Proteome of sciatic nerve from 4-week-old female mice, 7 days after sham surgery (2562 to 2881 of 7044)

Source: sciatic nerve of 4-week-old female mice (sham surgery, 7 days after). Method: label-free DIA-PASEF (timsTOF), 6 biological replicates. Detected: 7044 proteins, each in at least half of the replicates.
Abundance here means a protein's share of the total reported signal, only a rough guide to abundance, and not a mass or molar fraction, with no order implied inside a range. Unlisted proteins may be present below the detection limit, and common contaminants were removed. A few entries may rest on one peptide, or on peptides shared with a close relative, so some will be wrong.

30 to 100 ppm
gene name	accession	name
Aamdc	Q8R0P4	Mth938 domain-containing protein
Abca8b	Q8K440	ABC-type organic anion transporter ABCA8B
Abcc1	O35379	Multidrug resistance-associated protein 1
Abcg2	Q7TMS5	Broad substrate specificity ATP-binding cassette transporter ABCG2
Abr	Q5SSL4	Active breakpoint cluster region-related protein
Abraxas2	Q3TCJ1	BRISC complex subunit Abraxas 2
Acbd3	Q8BMP6	Golgi resident protein GCP60
Adi1	Q99JT9	Acireductone dioxygenase
Adpgk	Q8VDL4	ADP-dependent glucokinase
Agrn	A2ASQ1	Agrin
Aida	Q8C4Q6	Axin interactor, dorsalization-associated protein
Alkbh3	Q8K1E6	Alpha-ketoglutarate-dependent dioxygenase alkB homolog 3
Alox15	P39654	Polyunsaturated fatty acid lipoxygenase ALOX15
Amdhd2	Q8JZV7	N-acetylglucosamine-6-phosphate deacetylase
Anks1a	P59672	Ankyrin repeat and SAM domain-containing protein 1A
Apba3	O88888	Amyloid-beta A4 precursor protein-binding family A member 3
App	P12023	Amyloid-beta precursor protein
Arfgap1	Q9EPJ9	ADP-ribosylation factor GTPase-activating protein 1
Arhgap25	Q8BYW1	Rho GTPase-activating protein 25
Arhgap31	A6X8Z5	Rho GTPase-activating protein 31
Arhgef7	Q9ES28	Rho guanine nucleotide exchange factor 7
Arih1	Q9Z1K5	E3 ubiquitin-protein ligase ARIH1
Armc1	Q9D7A8	Armadillo repeat-containing protein 1
Arpc5l	Q9D898	Actin-related protein 2/3 complex subunit 5-like protein
Atad3	Atad3	
Atp5mk	Q78IK2	ATP synthase F(0) complex subunit k, mitochondrial
Bag1	Q60739	BAG family molecular chaperone regulator 1
Bckdha	P50136	2-oxoisovalerate dehydrogenase subunit alpha, mitochondrial
Bcl2l13	P59017	Bcl-2-like protein 13
Bclaf1	Q8K019	Bcl-2-associated transcription factor 1
Bicd1/Bicd2	Q8BR07	Protein bicaudal D homolog 1
Blk/Cdk20/Cilk1/…	P16277	Tyrosine-protein kinase Blk
Bola2	Q8BGS2	BolA-like protein 2
C1s1/C1s2	Q8CG14	Complement C1s-1 subcomponent
C4bpa	P08607	C4b-binding protein
Carns1	Q6ZPS2	Carnosine synthase 1
Ccdc102a	Q3TMW1	Coiled-coil domain-containing protein 102A
Ccser2	Q3UHI0	Serine-rich coiled-coil domain-containing protein 2
Cd248	Q91V98	Endosialin
Cd2ap	Q9JLQ0	CD2-associated protein
Cdc42ep1	Q91W92	Cdc42 effector protein 1
Cdc42se2	Q8BGH7	CDC42 small effector protein 2
Cdc5l	Q6A068	Cell division cycle 5-like protein
Ceacam1	P31809	Cell adhesion molecule CEACAM1
Cept1	Q8BGS7	Choline/ethanolaminephosphotransferase 1
Cercam	A3KGW5	Inactive glycosyltransferase 25 family member 3
Cfdp1	O88271	Craniofacial development protein 1
Chd4	Q6PDQ2	Chromodomain-helicase-DNA-binding protein 4
Chtop	Q9CY57	Chromatin target of PRMT1 protein
Ciapin1	Q8WTY4	Anamorsin
Cirbp	P60824	Cold-inducible RNA-binding protein
Cmtm6	Q9CZ69	CKLF-like MARVEL transmembrane domain-containing protein 6
Cnbp	P53996	CCHC-type zinc finger nucleic acid binding protein
Cnot1	Q6ZQ08	CCR4-NOT transcription complex subunit 1
Cnpy4	Q8BQ47	Protein canopy homolog 4
Cntn2	Q61330	Contactin-2
Commd1	Q8K4M5	COMM domain-containing protein 1
Commd3	Q63829	COMM domain-containing protein 3
Commd7	Q8BG94	COMM domain-containing protein 7
Cpq	Q9WVJ3	Carboxypeptidase Q
Crabp2	P22935	Cellular retinoic acid-binding protein 2
Cryz	P47199	Quinone oxidoreductase
Ctbp2	P56546	C-terminal-binding protein 2
Ctbs	Q8R242	Di-N-acetylchitobiase
Cul2	Q9D4H8	Cullin-2
Cwc15	Q9JHS9	Spliceosome-associated protein CWC15 homolog
Cyp20a1	Q8BKE6	Cytochrome P450 20A1
Cyth1/Cyth2/Cyth3	Q9QX11	Cytohesin-1
Dcaf7	P61963	DDB1- and CUL4-associated factor 7
Dctn6	Q9WUB4	Dynactin subunit 6
Ddi2	A2ADY9	Protein DDI1 homolog 2
Ddrgk1	Q80WW9	DDRGK domain-containing protein 1
Dguok	Q9QX60	Deoxyguanosine kinase, mitochondrial
Dhfr	P00375	Dihydrofolate reductase
Dhrs4	Q99LB2	Dehydrogenase/reductase SDR family member 4
Dhrs7b	Q99J47	Dehydrogenase/reductase SDR family member 7B
Diaph1	O08808	Protein diaphanous homolog 1
Diaph2	O70566	Protein diaphanous homolog 2
Dock1	Q8BUR4	Dedicator of cytokinesis protein 1
Dpm3	Q9D1Q4	Dolichol-phosphate mannosyltransferase subunit 3
Dr1	Q91WV0	Protein Dr1
Dtymk	P97930	Thymidylate kinase
Dysf	Q9ESD7	Dysferlin
Ear1	P97426	Eosinophil cationic protein 1
Ebna1bp2	Q9D903	Probable rRNA-processing protein EBP2
Ecpas	Q6PDI5	Proteasome adapter and scaffold protein ECM29
Efemp2	Q9WVJ9	EGF-containing fibulin-like extracellular matrix protein 2
Eif5b	Q05D44	Eukaryotic translation initiation factor 5B
Emc2	Q9CRD2	ER membrane protein complex subunit 2
Emc3	Q99KI3	ER membrane protein complex subunit 3
Emc7	Q9EP72	Endoplasmic reticulum membrane protein complex subunit 7
Emilin1	Q99K41	EMILIN-1
Enpp1	P06802	Ectonucleotide pyrophosphatase/phosphodiesterase family member 1
Ephx2	P34914	Bifunctional epoxide hydrolase 2
Epn1/Epn3	Q80VP1	Epsin-1
Eps15l1	Q60902	Epidermal growth factor receptor substrate 15-like 1
Erap1	Q9EQH2	Endoplasmic reticulum aminopeptidase 1
Erc1/Erc2	Q99MI1	ELKS/Rab6-interacting/CAST family member 1
Exoc3	Q6KAR6	Exocyst complex component 3
Fads1	Q920L1	Acyl-CoA (8-3)-desaturase
Fam162a	Q9D6U8	Protein FAM162A
Fam91a1	Q3UVG3	Protein FAM91A1
Fam98a	Q3TJZ6	Protein FAM98A
Fam98b	Q80VD1	Protein FAM98B
Fap	P97321	Prolyl endopeptidase FAP
Farp1	F8VPU2	FERM, ARHGEF and pleckstrin domain-containing protein 1
Fbxo7	Q3U7U3	F-box only protein 7
Fdft1	P53798	Squalene synthase
Fgl2	P12804	Fibroleukin
Fhod1	Q6P9Q4	FH1/FH2 domain-containing protein 1
Fkbp15	Q6P9Q6	FK506-binding protein 15
Fkbp7	O54998	Peptidyl-prolyl cis-trans isomerase FKBP7
Flii	Q9JJ28	Protein flightless-1 homolog
Frzb	P97401	Secreted frizzled-related protein 3
Fsd1	Q7TPM6	Fibronectin type III and SPRY domain-containing protein 1
Fsd1l	Q8BYN5	FSD1-like protein
Fubp1	Q91WJ8	Far upstream element-binding protein 1
G3bp2	P97379	Ras GTPase-activating protein-binding protein 2
Gabarapl1	Q8R3R8	Gamma-aminobutyric acid receptor-associated protein-like 1
Gbp1/Gbp2	Q01514	Guanylate-binding protein 1
Gca	Q8VC88	Grancalcin
Gcat	O88986	2-amino-3-ketobutyrate coenzyme A ligase, mitochondrial
Gcn1	E9PVA8	Stalled ribosome sensor GCN1
Gdap1l1	Q8VE33	Ganglioside-induced differentiation-associated protein 1-like 1
Gdpd1	Q9CRY7	Lysophospholipase D GDPD1
Gfpt2	Q9Z2Z9	Glutamine--fructose-6-phosphate aminotransferase [isomerizing] 2
Gmpr2	Q99L27	GMP reductase 2
Gnpnat1	Q9JK38	Glucosamine 6-phosphate N-acetyltransferase
Golph3	Q9CRA5	Golgi phosphoprotein 3
Gopc	Q8BH60	Golgi-associated PDZ and coiled-coil motif-containing protein
Gpt	Q8QZR5	Alanine aminotransferase 1
Grpel1	Q99LP6	GrpE protein homolog 1, mitochondrial
Gstm4	Q8R5I6	Glutathione S-transferase Mu 4
Guk1	Q64520	Guanylate kinase
Hck/Lyn/Src/…	P08103	Tyrosine-protein kinase HCK
Hdac1/Hdac2	O09106	Histone deacetylase 1
Hdgfl2	Q3UMU9	Hepatoma-derived growth factor-related protein 2
Hint2	Q9D0S9	Adenosine 5'-monophosphoramidase HINT2
Hsdl2	Q2TPA8	Hydroxysteroid dehydrogenase-like protein 2
Hspb6	Q5EBG6	Heat shock protein beta-6
Ica	Ica	
Igf2r	Q07113	Cation-independent mannose-6-phosphate receptor
Igfbp5	Q07079	Insulin-like growth factor-binding protein 5
Igkv12-41	P01635	Immunoglobulin kappa chain variable 12-41
Ipo9	Q91YE6	Importin-9
Ist1	Q9CX00	IST1 homolog
Itfg1	Q99KW9	T-cell immunomodulatory protein
Itgam	P05555	Integrin alpha-M
Jup	Q02257	Junction plakoglobin
Kif13a	Q9EQW7	Kinesin-like protein KIF13A
Lamtor5	Q9D1L9	Ragulator complex protein LAMTOR5
Lancl2	Q9JJK2	LanC-like protein 2
Larp7	Q05CL8	La-related protein 7
Lemd2	Q6DVA0	LEM domain-containing protein 2
Lipe	P54310	Hormone-sensitive lipase
Lpcat2	Q8BYI6	Lysophosphatidylcholine acyltransferase 2
Lsm3	P62311	U6 snRNA-associated Sm-like protein LSm3
Lsm7	Q9CQQ8	U6 snRNA-associated Sm-like protein LSm7
Luc7l3	Q5SUF2	Luc7-like protein 3
Luzp1	Q8R4U7	Leucine zipper protein 1
Lyn	P25911	Tyrosine-protein kinase Lyn
Maob	Q8BW75	Amine oxidase [flavin-containing] B
Mcee	Q9D1I5	Methylmalonyl-CoA epimerase, mitochondrial
Mcpt3	P21843	Mast cell protease 3
Memo1	Q91VH6	Protein MEMO1
Metap2	O08663	Methionine aminopeptidase 2
Mfsd10	Q9D2V8	Major facilitator superfamily domain-containing protein 10
Mrps36	Mrps36	
Msra	Q9D6Y7	Mitochondrial peptide methionine sulfoxide reductase
Mta2	Q9R190	Metastasis-associated protein MTA2
Myd88	P22366	Myeloid differentiation primary response protein MyD88
Mylk	Q6PDN3	Myosin light chain kinase, smooth muscle
Myom1	Q62234	Myomesin-1
Naa50	Q6PGB6	N-alpha-acetyltransferase 50
Naaa	Q9D7V9	N-acylethanolamine-hydrolyzing acid amidase
Ncs1	Q8BNY6	Neuronal calcium sensor 1
Ndufb2	Q9CPU2	NADH dehydrogenase [ubiquinone] 1 beta subcomplex subunit 2, mitochondrial
Ndufb4	Q9CQC7	NADH dehydrogenase [ubiquinone] 1 beta subcomplex subunit 4
Ndufb7	Q9CR61	NADH dehydrogenase [ubiquinone] 1 beta subcomplex subunit 7
Nek6/Nek7	Q9ES70	Serine/threonine-protein kinase Nek6
Nfix	P70257	Nuclear factor 1 X-type
Ngfr	Q9Z0W1	Tumor necrosis factor receptor superfamily member 16
Nhlrc2	Q8BZW8	NHL repeat-containing protein 2
Nop58	Q6DFW4	Nucleolar protein 58
Npepl1	Q6NSR8	Probable aminopeptidase NPEPL1
Nt5c2	Q3V1L4	Cytosolic purine 5'-nucleotidase
Nt5e	Q61503	5'-nucleotidase
Nudt2	P56380	Bis(5'-nucleosyl)-tetraphosphatase [asymmetrical]
Osbpl3	Q9DBS9	Oxysterol-binding protein-related protein 3
P4ha2	Q60716	Prolyl 4-hydroxylase subunit alpha-2
Pacsin3	Q99JB8	Protein kinase C and casein kinase II substrate protein 3
Padi2	Q08642	Protein-arginine deiminase type-2
Pald1	P70261	Paladin
Palld	Q9ET54	Palladin
Pbdc1	Q9D0B6	Protein PBDC1
Pcnp	Q6P8I4	PEST proteolytic signal-containing nuclear protein
Pdcd4	Q61823	Programmed cell death protein 4
Pdgfrb	P05622	Platelet-derived growth factor receptor beta
Pfas	Q5SUR0	Phosphoribosylformylglycinamidine synthase
Pgm2	Q7TSV4	Phosphopentomutase
Phlda3	Q9WV95	Pleckstrin homology-like domain family A member 3
Phyhip/Phyhipl	Q8K0S0	Phytanoyl-CoA hydroxylase-interacting protein
Pi16	Q9ET66	Peptidase inhibitor 16
Pi4ka	E9Q3L2	Phosphatidylinositol 4-kinase alpha
Pir	Q9D711	Pirin
Pkn1	P70268	Serine/threonine-protein kinase N1
Plcb1	Q9Z1B3	1-phosphatidylinositol 4,5-bisphosphate phosphodiesterase beta-1
Plgrkt	Q9D3P8	Plasminogen receptor (KT)
Plod3	Q9R0E1	Multifunctional procollagen lysine hydroxylase and glycosyltransferase LH3
Plxnb2	B2RXS4	Plexin-B2
Pml	Q60953	Protein PML
Pnpo	Q91XF0	Pyridoxine-5'-phosphate oxidase
Podn	Q7TQ62	Podocan
Poglut1	Q8BYB9	Protein O-glucosyltransferase 1
Poldip2	Q91VA6	Polymerase delta-interacting protein 2
Ppil1	Q9D0W5	Peptidyl-prolyl cis-trans isomerase-like 1
Ppp1r12b	Q8BG95	Protein phosphatase 1 regulatory subunit 12B
Ppp2r5a	Q6PD03	Serine/threonine-protein phosphatase 2A 56 kDa regulatory subunit alpha isoform
Preb	Q9WUQ2	Guanine nucleotide-exchange factor SEC12
Psmb9	Psmb9	
Ptp4a1/Ptp4a2	Q63739	Protein tyrosine phosphatase type IVA 1
Ptpn23	Q6PB44	Tyrosine-protein phosphatase non-receptor type 23
Ptprc	P06800	Receptor-type tyrosine-protein phosphatase C
Ptpre	P49446	Receptor-type tyrosine-protein phosphatase epsilon
Ptprf	A2A8L5	Receptor-type tyrosine-protein phosphatase F
Ptrh2	Q8R2Y8	Peptidyl-tRNA hydrolase 2, mitochondrial
Pttg1ip	Q8R143	Pituitary tumor-transforming gene 1 protein-interacting protein
Pxdn	Q3UQ28	Peroxidasin homolog
Qsox1	Q8BND5	Sulfhydryl oxidase 1
Rab29/Rab32/Rab38	Q91YQ1	Ras-related protein Rab-7L1
Rabif	Q91X96	Guanine nucleotide exchange factor MSS4
Rai14	Q9EP71	Ankycorbin
Rbbp7	Q60973	Histone-binding protein RBBP7
Rgcc	Q9DBX1	Regulator of cell cycle RGCC
Rgs10	Q9CQE5	Regulator of G-protein signaling 10
Ric8a	Q3TIR3	Chaperone Ric-8A
Rigi	Q6Q899	Antiviral innate immune response receptor RIG-I
Rmdn1	Q9DCV4	Regulator of microtubule dynamics protein 1
RO60	O08848	RNA-binding protein Ro60
Rp2	Q9EPK2	Protein XRP2
Rpl22l1	Q9D7S7	Ribosomal protein eL22-like 1
Rprd1b	Q9CSU0	Regulation of nuclear pre-mRNA domain-containing protein 1B
Rsl1d1	Q8BVY0	Ribosomal L1 domain-containing protein 1
Rtn2	O70622	Reticulon-2
Sacs	Q9JLC8	Sacsin
Sap18	O55128	Histone deacetylase complex subunit SAP18
Sash1	P59808	SAM and SH3 domain-containing protein 1
Scd1	P13516	Acyl-CoA desaturase 1
Sdhc	Q9CZB0	Succinate dehydrogenase cytochrome b560 subunit, mitochondrial
Selenop	P70274	Selenoprotein P
Septin3	Q9Z1S5	Neuronal-specific septin-3
Serpina10	Q8R121	Protein Z-dependent protease inhibitor
Serpina3m	Q03734	Serine protease inhibitor A3M
Sf3a3	Q9D554	Splicing factor 3A subunit 3
Sfrp5	Q9WU66	Secreted frizzled-related protein 5
Sh3kbp1	Q8R550	SH3 domain-containing kinase-binding protein 1
Siglec1	Q62230	Sialoadhesin
Slmap	Q3URD3	Sarcolemmal membrane-associated protein
Smarca1/Smarca5	Q6PGB8	SWI/SNF-related matrix-associated actin-dependent regulator of chromatin subfamily A member 1
Smarca5	Q91ZW3	SWI/SNF-related matrix-associated actin-dependent regulator of chromatin subfamily A member 5
Smarcc1/Smarcc2	P97496	SWI/SNF complex subunit SMARCC1
Smarcc2	Q6PDG5	SWI/SNF complex subunit SMARCC2
Smim1	P0C8K7	Small integral membrane protein 1
Smyd2	Q8R5A0	N-lysine methyltransferase SMYD2
Snf8	Q9CZ28	Vacuolar-sorting protein SNF8
Snrpe	P62305	Small nuclear ribonucleoprotein E
Snu13	Q9D0T1	NHP2-like protein 1
Sorcs2	Q9EPR5	VPS10 domain-containing receptor SorCS2
Srr	Q9QZX7	Serine racemase
Srrm2	Q8BTI8	Serine/arginine repetitive matrix protein 2
Srrt	Q99MR6	Serrate RNA effector molecule homolog
Ssrp1	Q08943	FACT complex subunit SSRP1
Ston1	Q8CDJ8	Stonin-1
Strip1/Strip2	Q8C079	Striatin-interacting protein 1
Strn	O55106	Striatin
Strn4	P58404	Striatin-4
Stub1	Q9WUD1	E3 ubiquitin-protein ligase CHIP
Stx8	O88983	Syntaxin-8
Stxbp2	Q64324	Syntaxin-binding protein 2
Svip	Q3UZP4	Small VCP/p97-interacting protein
Syn1	O88935	Synapsin-1
Syne1	Q6ZWR6	Nesprin-1
Syngr2	O55101	Synaptogyrin-2
Tab1	Q8CF89	TGF-beta-activated kinase 1 and MAP3K7-binding protein 1
Tbc1d9b	Q5SVR0	TBC1 domain family member 9B
Tcp11l1	Q8BTG3	T-complex protein 11-like protein 1
Tgfbr2	Q62312	TGF-beta receptor type-2
Tgfbr3	O88393	Transforming growth factor beta receptor type 3
Them6	Q80ZW2	Protein THEM6
Thrap3	Q569Z6	Thyroid hormone receptor-associated protein 3
Tm7sf2	Q71KT5	Delta(14)-sterol reductase TM7SF2
Tm9sf4	Q8BH24	Transmembrane 9 superfamily member 4
Tmed1	Q3V009	Transmembrane emp24 domain-containing protein 1
Tmod1	P49813	Tropomodulin-1
Tmx2	Q9D710	Thioredoxin-related transmembrane protein 2
Tppp2/Tppp3	Q0P5Y3	Tubulin polymerization-promoting protein family member 2
Tpsb2	P21845	Tryptase beta-2
Trmt112	Q9DCG9	Multifunctional methyltransferase subunit TRM112-like protein
Tsfm	Q9CZR8	Elongation factor Ts, mitochondrial
Tsr2	Q8C8T8	Pre-rRNA-processing protein TSR2 homolog
Uba3	Q8C878	NEDD8-activating enzyme E1 catalytic subunit
Ubl4a	P21126	Ubiquitin-like protein 4A
Ubqln1/Ubqln2	Q8R317	Ubiquilin-1
Ubtf	P25976	Nucleolar transcription factor 1
Ufl1	Q8CCJ3	E3 UFM1-protein ligase 1
Ufm1	P61961	Ubiquitin-fold modifier 1
Usp15	Q8R5H1	Ubiquitin carboxyl-terminal hydrolase 15
Vac14	Q80WQ2	Protein VAC14 homolog
Vamp5	Q9Z2P8	Vesicle-associated membrane protein 5
Vbp1	P61759	Prefoldin subunit 3
Vps26c	O35075	Vacuolar protein sorting-associated protein 26C
Vps28	Q9D1C8	Vacuolar protein sorting-associated protein 28 homolog
Vwf	Q8CIZ8	von Willebrand factor
Washc4	Q3UMB9	WASH complex subunit 4
Wasl	Q91YD9	Actin nucleation-promoting factor WASL
Wipi1	Q8R3E3	WD repeat domain phosphoinositide-interacting protein 1
Xpnpep3	B7ZMP1	Xaa-Pro aminopeptidase 3
Ythdf1/Ythdf2/Ythdf3	P59326	YTH domain-containing family protein 1
Zfyve19	Q9DAZ9	Abscission/NoCut checkpoint regulator
Znf207	Q9JMD0	BUB3-interacting and GLEBS motif-containing protein ZNF207